# Carbonate-extracted integral membrane proteins of adult mouse lung (rows 1–271 of 2169)

Total membranes from adult mouse lung were washed with sodium carbonate at pH 11 to enrich integral membrane proteins. These were solubilized, run briefly on a gel, digested with trypsin and analysed by LC-MS/MS. The study compared calcium-transporting proteins across organs.

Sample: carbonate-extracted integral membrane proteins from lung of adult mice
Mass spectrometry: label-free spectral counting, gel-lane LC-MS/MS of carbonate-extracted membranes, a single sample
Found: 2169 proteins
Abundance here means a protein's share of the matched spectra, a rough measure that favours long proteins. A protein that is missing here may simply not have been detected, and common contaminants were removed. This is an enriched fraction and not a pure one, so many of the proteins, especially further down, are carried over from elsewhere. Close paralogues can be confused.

Rank	Gene name	Accession	Protein name	Amount (%)
1	Myh9	Q8VDD5	Myosin-9	0.85
2	Sptan1	P16546	Spectrin alpha chain, non-erythrocytic 1	0.74
3	Sptbn1	Q62261	Spectrin beta chain, non-erythrocytic 1	0.65
4	Cyp2f2	P33267	Cytochrome P450 2F2	0.57
5	Spta1	P08032	Spectrin alpha chain, erythrocytic 1	0.55
6	Actb	P60710	Actin, cytoplasmic 1	0.55
7	Myh14	Q6URW6	Myosin-14	0.54
8	Ahnak	E9Q616	AHNAK nucleoprotein	0.51
9	Sptb	P15508	Spectrin beta chain, erythrocytic	0.49
10	Ank1	Q02357	Ankyrin-1	0.46
11	Slc4a1	P04919	Band 3 anion transport protein	0.4
12	Por	P37040	NADPH--cytochrome P450 reductase	0.4
13	Flna	Q8BTM8	Filamin-A	0.39
14	Tln1	P26039	Talin-1	0.39
15	Myof	Q69ZN7	Myoferlin	0.35
16	Col6a3	E9PWQ3	Collagen alpha-3(VI) chain	0.35
17	Msn	P26041	Moesin	0.35
18	Immt	Q8CAQ8	MICOS complex subunit Mic60	0.32
19	Slc25a4	P48962	ADP/ATP translocase 1	0.32
20	Ehd2	Q8BH64	EH domain-containing protein 2	0.3
21	Slc25a5	P51881	ADP/ATP translocase 2	0.3
22	Fmo2	Q8K2I3	Dimethylaniline monooxygenase [N-oxide-forming] 2	0.29
23	Cltc	Q68FD5	Clathrin heavy chain 1	0.29
24	Plec	Q9QXS1	Plectin	0.29
25	Lamb2	Q61292	Laminin subunit beta-2	0.28
26	Tubb4b	P68372	Tubulin beta-4B chain	0.28
27	Myo1c	Q9WTI7	Unconventional myosin-Ic	0.27
28	Iqgap1	Q9JKF1	Ras GTPase-activating-like protein IQGAP1	0.27
29	Myh10	Q61879	Myosin-10	0.26
30	Cyp4b1	Q64462	Cytochrome P450 4B1	0.25
31	Atp1a1	Q8VDN2	Sodium/potassium-transporting ATPase subunit alpha-1	0.25
32	Ace	P09470	Angiotensin-converting enzyme	0.25
33	Canx	P35564	Calnexin	0.25
34	Esyt1	Q3U7R1	Extended synaptotagmin-1	0.24
35	Cd36	Q08857	Platelet glycoprotein 4	0.24
36	Vim	P20152	Vimentin	0.24
37	Atp5f1b	P56480	ATP synthase F(1) complex catalytic subunit beta, mitochondrial	0.24
38	Atp5f1a	Q03265	ATP synthase F(1) complex subunit alpha, mitochondrial	0.23
39	Hspa8	P63017	Heat shock cognate 71 kDa protein	0.23
40	Ephx1	Q9D379	Epoxide hydrolase 1	0.23
41	Hspa5	P20029	Endoplasmic reticulum chaperone BiP	0.23
42	C3	P01027	Complement C3	0.23
43	Slc25a3	Q8VEM8	Solute carrier family 25 member 3	0.22
44	Nnt	Q61941	NAD(P) transhydrogenase, mitochondrial	0.22
45	Hspg2	Q05793	Basement membrane-specific heparan sulfate proteoglycan core protein	0.22
46	Lama3	Q61789	Laminin subunit alpha-3	0.22
47	Cbr2	P08074	Carbonyl reductase [NADPH] 2	0.22
48	Lamc1	P02468	Laminin subunit gamma-1	0.22
49	Nid1	P10493	Nidogen-1	0.21
50	Hba-a1	Q91VB8	Alpha globin 1	0.21
51	Ehd1	Q9WVK4	EH domain-containing protein 1	0.21
52	Fasn	P19096	Fatty acid synthase	0.2
53	Acsl1	P41216	Long-chain-fatty-acid--CoA ligase 1	0.2
54	Lama5	Q61001	Laminin subunit alpha-5	0.2
55	Ckap4	Q8BMK4	Cytoskeleton-associated protein 4	0.2
56	Vdac1	Q60932	Non-selective voltage-gated ion channel VDAC1	0.2
57	Rpn1	Q91YQ5	Dolichyl-diphosphooligosaccharide--protein glycosyltransferase subunit 1	0.2
58	Gpd2	Q64521	Glycerol-3-phosphate dehydrogenase, mitochondrial	0.2
59	Mgst1	Q91VS7	Microsomal glutathione S-transferase 1	0.19
60	Lyn	P25911	Tyrosine-protein kinase Lyn	0.19
61	Abca3	Q8R420	Phospholipid-transporting ATPase ABCA3	0.19
62	Abcd3	P55096	ATP-binding cassette sub-family D member 3	0.19
63	Tuba1b	P05213	Tubulin alpha-1B chain	0.19
64	Gnai2	P08752	Guanine nucleotide-binding protein G(i) subunit alpha-2	0.19
65	Ogdh	Q60597	2-oxoglutarate dehydrogenase complex component E1	0.19
66	Hk1	P17710	Hexokinase-1	0.18
67	Myo1b	P46735	Unconventional myosin-Ib	0.18
68	Ctnna1	P26231	Catenin alpha-1	0.18
69	Epb41	P48193	Protein 4.1	0.18
70	Atp2a2	O55143	Sarcoplasmic/endoplasmic reticulum calcium ATPase 2	0.18
71	Fn1	P11276	Fibronectin	0.18
72	Hsp90ab1	P11499	Heat shock protein HSP 90-beta	0.18
73	Aldh2	P47738	Aldehyde dehydrogenase, mitochondrial	0.18
74	Itgb1	P09055	Integrin beta-1	0.17
75	Slc25a12	Q8BH59	Electrogenic aspartate/glutamate antiporter SLC25A12, mitochondrial	0.17
76	Ndufs1	Q91VD9	NADH-ubiquinone oxidoreductase 75 kDa subunit, mitochondrial	0.17
77	Gm49368	Q3U1U4	Predicted gene, 49368	0.17
78	Rrbp1	Q99PL5	Ribosome-binding protein 1	0.17
79	Acaa2	Q8BWT1	3-ketoacyl-CoA thiolase, mitochondrial	0.17
80	Fmo1	P50285	Flavin-containing monooxygenase 1	0.17
81	Gapdh	P16858	Glyceraldehyde-3-phosphate dehydrogenase	0.17
82	Maob	Q8BW75	Amine oxidase [flavin-containing] B	0.16
83	Myo1d	Q5SYD0	Unconventional myosin-Id	0.16
84	Pzp	Q61838	Pregnancy zone protein	0.16
85	Aldh1a1	P24549	Aldehyde dehydrogenase 1A1	0.16
86	Tf	Q921I1	Serotransferrin	0.16
87	Epb42	P49222	Protein 4.2	0.16
88	Cyb5r3	Q9DCN2	NADH-cytochrome b5 reductase 3	0.16
89	Fgb	Q8K0E8	Fibrinogen beta chain	0.16
90	Ehd4	Q9EQP2	EH domain-containing protein 4	0.16
91	Ces1d	Q8VCT4	Carboxylesterase 1D	0.16
92	Plvap	Q91VC4	Plasmalemma vesicle-associated protein	0.16
93	Vcl	Q64727	Vinculin	0.16
94	Tgm2	P21981	Protein-glutamine gamma-glutamyltransferase 2	0.15
95	Rpn2	Q9DBG6	Dolichyl-diphosphooligosaccharide--protein glycosyltransferase subunit 2	0.15
96	Bcam	Q9R069	Basal cell adhesion molecule	0.15
97	Hadha	Q8BMS1	Trifunctional enzyme subunit alpha, mitochondrial	0.15
98	Maoa	Q64133	Amine oxidase [flavin-containing] A	0.15
99	Enpep	P16406	Glutamyl aminopeptidase	0.15
100	Dpysl2	O08553	Dihydropyrimidinase-related protein 2	0.15
101	Opa1	P58281	Dynamin-like GTPase OPA1, mitochondrial	0.15
102	Vcp	Q01853	Transitional endoplasmic reticulum ATPase	0.15
103	Scn7a	B1AYL1	Sodium channel protein type 7 subunit alpha	0.15
104	Hsp90b1	P08113	Endoplasmin	0.15
105	Eef1a1	P10126	Elongation factor 1-alpha 1	0.15
106	Alcam	Q61490	CD166 antigen	0.15
107	Acsl5	Q8JZR0	Long-chain-fatty-acid--CoA ligase 5	0.15
108	Pkm	P52480	Pyruvate kinase PKM	0.15
109	Cemip2	Q5FWI3	Cell surface hyaluronidase	0.14
110	Cpt1a	P97742	Carnitine O-palmitoyltransferase 1, liver isoform	0.14
111	Sacm1l	Q9EP69	Phosphatidylinositol-3-phosphatase SAC1	0.14
112	Anpep	P97449	Aminopeptidase N	0.14
113	Uqcrc1	Q9CZ13	Cytochrome b-c1 complex subunit 1, mitochondrial	0.14
114	Hspa12b	Q9CZJ2	Heat shock 70 kDa protein 12B	0.14
115	Ptprc	P06800	Receptor-type tyrosine-protein phosphatase C	0.14
116	Atp8a1	P70704	Phospholipid-transporting ATPase IA	0.14
117	Pdia3	P27773	Protein disulfide-isomerase A3	0.14
118	Mpp1	P70290	55 kDa erythrocyte membrane protein	0.14
119	Anxa2	P07356	Annexin A2	0.14
120	Anxa6	P14824	Annexin A6	0.14
121	Letm1	Q9Z2I0	Mitochondrial proton/calcium exchanger protein	0.14
122	Krt8	P11679	Keratin, type II cytoskeletal 8	0.14
123	Lmnb1	P14733	Lamin-B1	0.14
124	Actn1	Q7TPR4	Alpha-actinin-1	0.14
125	Fmo3	P97501	Flavin-containing monooxygenase 3	0.13
126	Eef2	P58252	Elongation factor 2	0.13
127	Sqor	Q9R112	Sulfide:quinone oxidoreductase, mitochondrial	0.13
128	Pecam1	Q08481	Platelet endothelial cell adhesion molecule	0.13
129	Ctnnd1	P30999	Catenin delta-1	0.13
130	Itgb2	P11835	Integrin beta-2	0.13
131	Aqp1	Q02013	Aquaporin-1	0.13
132	Dpp4	P28843	Dipeptidyl peptidase 4	0.13
133	Nomo1	Q6GQT9	BOS complex subunit NOMO1	0.13
134	Cat	P24270	Catalase	0.13
135	Etfdh	Q921G7	Electron transfer flavoprotein-ubiquinone oxidoreductase, mitochondrial	0.13
136	Mrc1	Q61830	Macrophage mannose receptor 1	0.13
137	Afg3l2	Q8JZQ2	Mitochondrial inner membrane m-AAA protease component AFG3L2	0.13
138	H4c1	P62806	Histone H4	0.13
139	Ezr	P26040	Ezrin	0.13
140	Krt19	P19001	Keratin, type I cytoskeletal 19	0.13
141	Vapa	Q9WV55	Vesicle-associated membrane protein-associated protein A	0.12
142	Pc	Q05920	Pyruvate carboxylase, mitochondrial	0.12
143	Glud1	P26443	Glutamate dehydrogenase 1, mitochondrial	0.12
144	Itga3	Q62470	Integrin alpha-3	0.12
145	Vdac2	Q60930	Non-selective voltage-gated ion channel VDAC2	0.12
146	Tjp1	P39447	Tight junction protein 1	0.12
147	Selenbp1	P17563	Methanethiol oxidase	0.12
148	Atl3	Q91YH5	Atlastin-3	0.12
149	Anxa5	P48036	Annexin A5	0.12
150	Atp2b1	G5E829	Plasma membrane calcium-transporting ATPase 1	0.12
151	Ager	Q62151	Advanced glycosylation end product-specific receptor	0.12
152	Atp5pb	Q9CQQ7	ATP synthase peripheral stalk subunit b, mitochondrial	0.12
153	Tmt1a	Q1XG79	UbiE1	0.12
154	Atp2a3	Q64518	Sarcoplasmic/endoplasmic reticulum calcium ATPase 3	0.12
155	Tns1	E9Q0S6	Tensin-1	0.12
156	P4hb	P09103	Protein disulfide-isomerase	0.12
157	Lamb3	Q61087	Laminin subunit beta-3	0.12
158	Slc25a13	Q9QXX4	Electrogenic aspartate/glutamate antiporter SLC25A13, mitochondrial	0.12
159	Pcyox1	Q9CQF9	Prenylcysteine oxidase 1	0.11
160	Itga1	Q3V3R4	Integrin alpha-1	0.11
161	Ca4	Q64444	Carbonic anhydrase 4	0.11
162	Cap1	P40124	Adenylyl cyclase-associated protein 1	0.11
163	Epb41l2	O70318	Band 4.1-like protein 2	0.11
164	Myh11	O08638	Myosin-11	0.11
165	Ktn1	Q61595	Kinectin	0.11
166	Stom	P54116	Stomatin	0.11
167	Cyp2b10	P12791	Cytochrome P450 2B10	0.11
168	Bcap31	Q61335	B-cell receptor-associated protein 31	0.11
169	Cavin1	O54724	Caveolae-associated protein 1	0.11
170	Sec14l3	Q5SQ27	SEC14-like 3 (S. cerevisiae)	0.11
171	Col6a1	Q04857	Collagen alpha-1(VI) chain	0.11
172	Aldh3a2	P47740	Aldehyde dehydrogenase family 3 member A2	0.11
173	Aifm1	Q9Z0X1	Apoptosis-inducing factor 1, mitochondrial	0.11
174	Krt7	Q9DCV7	Keratin, type II cytoskeletal 7	0.11
175	Fga	E9PV24	Fibrinogen alpha chain	0.11
176	Ptgs1	P22437	Prostaglandin G/H synthase 1	0.11
177	Uqcrc2	Q9DB77	Cytochrome b-c1 complex subunit 2, mitochondrial	0.11
178	Ctnnb1	Q02248	Catenin beta-1	0.11
179	Rps27a	P62983	Ubiquitin-ribosomal protein eS31 fusion protein	0.11
180	Emc1	Q8C7X2	ER membrane protein complex subunit 1	0.11
181	Lmna	P48678	Prelamin-A/C	0.11
182	Ap2a2	P17427	AP-2 complex subunit alpha-2	0.11
183	Lamb1	P02469	Laminin subunit beta-1	0.11
184	Acadvl	P50544	Very long-chain specific acyl-CoA dehydrogenase, mitochondrial	0.11
185	Itga8	A2ARA8	Integrin alpha-8	0.11
186	Flot1	O08917	Flotillin-1	0.11
187	Vat1	Q62465	Synaptic vesicle membrane protein VAT-1 homolog	0.11
188	Esyt2	Q3TZZ7	Extended synaptotagmin-2	0.11
189	Fermt2	Q8CIB5	Fermitin family homolog 2	0.11
190	Hspa9	P38647	Stress-70 protein, mitochondrial	0.11
191	Slc25a11	Q9CR62	Mitochondrial 2-oxoglutarate/malate carrier protein	0.1
192	Phb2	O35129	Prohibitin-2	0.1
193	Dync1h1	Q9JHU4	Cytoplasmic dynein 1 heavy chain 1	0.1
194	Cdh5	P55284	Cadherin-5	0.1
195	Erlin2	Q8BFZ9	Erlin-2	0.1
196	Lamc2	Q61092	Laminin subunit gamma-2	0.1
197	Cybb	Q61093	NADPH oxidase 2	0.1
198	Hspd1	P63038	60 kDa heat shock protein, mitochondrial	0.1
199	Itga2b	Q9QUM0	Integrin alpha-IIb	0.1
200	Gstm1	P10649	Glutathione S-transferase Mu 1	0.1
201	Lpcat1	Q3TFD2	Lysophosphatidylcholine acyltransferase 1	0.1
202	Cox4i1	P19783	Cytochrome c oxidase subunit 4 isoform 1, mitochondrial	0.1
203	Aldoa	P05064	Fructose-bisphosphate aldolase A	0.1
204	Ptgis	O35074	Prostacyclin synthase	0.1
205	Rhoa	Q9QUI0	Transforming protein RhoA	0.1
206	Gnb2	P62880	Guanine nucleotide-binding protein G(I)/G(S)/G(T) subunit beta-2	0.1
207	Slc25a24	Q8BMD8	Mitochondrial adenyl nucleotide antiporter SLC25A24	0.1
208	Aldh3b1	Q80VQ0	Aldehyde dehydrogenase family 3 member B1	0.1
209	Man2a1	P27046	Alpha-mannosidase 2	0.1
210	Rab14	Q91V41	Ras-related protein Rab-14	0.098
211	Ptgfrn	Q9WV91	Prostaglandin F2 receptor negative regulator	0.098
212	Abcb1a	P21447	ATP-dependent translocase ABCB1	0.098
213	Cp	Q61147	Ceruloplasmin	0.098
214	Postn	Q62009	Periostin	0.098
215	Apmap	Q9D7N9	Adipocyte plasma membrane-associated protein	0.098
216	Idh2	P54071	Isocitrate dehydrogenase [NADP], mitochondrial	0.098
217	Col6a2	Q02788	Collagen alpha-2(VI) chain	0.098
218	H2bc4	Q6ZWY9	Histone H2B type 1-C/E/G	0.098
219	Phb1	P67778	Prohibitin 1	0.098
220	Flot2	Q60634	Flotillin-2	0.098
221	Cav1	P49817	Caveolin-1	0.098
222	Tmem43	Q9DBS1	Transmembrane protein 43	0.098
223	Dpep1	P31428	Dipeptidase 1	0.098
224	Mug1	P28665	Murinoglobulin-1	0.098
225	Epx	P49290	Eosinophil peroxidase	0.095
226	Atp2a1	Q8R429	Sarcoplasmic/endoplasmic reticulum calcium ATPase 1	0.095
227	Daam1	Q8BPM0	Disheveled-associated activator of morphogenesis 1	0.095
228	Actn4	P57780	Alpha-actinin-4	0.095
229	Mme	Q61391	Neprilysin	0.095
230	Rap1b	Q99JI6	Ras-related protein Rap-1b	0.095
231	Cyc1	Q9D0M3	Cytochrome c1, heme protein, mitochondrial	0.095
232	Rasip1	Q3U0S6	Ras-interacting protein 1	0.095
233	Hsd11b1	P50172	11-beta-hydroxysteroid dehydrogenase 1	0.095
234	Atad3a	Q925I1	ATPase family AAA domain-containing protein 3A	0.095
235	Lmo7	A0AAQ4VMW3	LIM domain only 7	0.095
236	Hsd17b11	Q9EQ06	Estradiol 17-beta-dehydrogenase 11	0.092
237	Acly	Q91V92	ATP-citrate synthase	0.092
238	Atp11a	P98197	Phospholipid-transporting ATPase IH	0.092
239	Glg1	Q61543	Golgi apparatus protein 1	0.092
240	Jup	Q02257	Junction plakoglobin	0.092
241	Rab1a	P62821	Ras-related protein Rab-1A	0.092
242	Tomm70	Q9CZW5	Mitochondrial import receptor subunit TOM70	0.092
243	Sdha	Q8K2B3	Succinate dehydrogenase [ubiquinone] flavoprotein subunit, mitochondrial	0.092
244	Prdx6	O08709	Peroxiredoxin-6	0.092
245	Cyp2s1	Q9DBX6	Cytochrome P450 2S1	0.092
246	Ndufv1	Q91YT0	NADH dehydrogenase [ubiquinone] flavoprotein 1, mitochondrial	0.092
247	Ap2b1	Q9DBG3	AP-2 complex subunit beta	0.092
248	Sfxn1	Q99JR1	Sideroflexin-1	0.09
249	Fhl1	P97447	Four and a half LIM domains protein 1	0.09
250	Samm50	Q8BGH2	Sorting and assembly machinery component 50 homolog	0.09
251	Atp6v1a	P50516	V-type proton ATPase catalytic subunit A	0.09
252	Asph	Q8BSY0	Aspartyl/asparaginyl beta-hydroxylase	0.09
253	Slco2a1	Q9EPT5	Solute carrier organic anion transporter family member 2A1	0.09
254	Ilk	O55222	Scaffold protein ILK	0.09
255	Stt3a	P46978	Dolichyl-diphosphooligosaccharide--protein glycosyltransferase subunit STT3A	0.09
256	Mcam	Q8R2Y2	Cell surface glycoprotein MUC18	0.09
257	Ndufs2	Q91WD5	NADH dehydrogenase [ubiquinone] iron-sulfur protein 2, mitochondrial	0.09
258	Hsd17b4	P51660	Peroxisomal multifunctional enzyme type 2	0.09
259	Sftpa1	P35242	Pulmonary surfactant-associated protein A	0.09
260	Tfrc	Q62351	Transferrin receptor protein 1	0.09
261	Calr	P14211	Calreticulin	0.09
262	Tkt	P40142	Transketolase	0.09
263	H2-K1	P01901	H-2 class I histocompatibility antigen, K-B alpha chain	0.087
264	Itgb3	O54890	Integrin beta-3	0.087
265	Gna11	P21278	Guanine nucleotide-binding protein subunit alpha-11	0.087
266	Nrp1	P97333	Neuropilin-1	0.087
267	Sftpc	P21841	Surfactant protein C	0.087
268	Plxnb2	B2RXS4	Plexin-B2	0.087
269	Akap5	D3YVF0	A-kinase anchor protein 5	0.087
270	Mpo	P11247	Myeloperoxidase	0.087
271	Dnajc11	Q5U458	DnaJ homolog subfamily C member 11	0.087

Cytochrome P450 2F2, typical of airway club cells, ranks near the top, and the endothelial enzyme ACE is also among the leading entries. Cytoskeletal proteins (myosin-9, spectrins, actin) and blood proteins (erythroid spectrins, band 3, ankyrin-1, beta-globin, albumin, complement C3) rank above most membrane proteins, so the fraction is far from pure; lung holds much blood. Values are shares of the sample's total spectra, not amounts.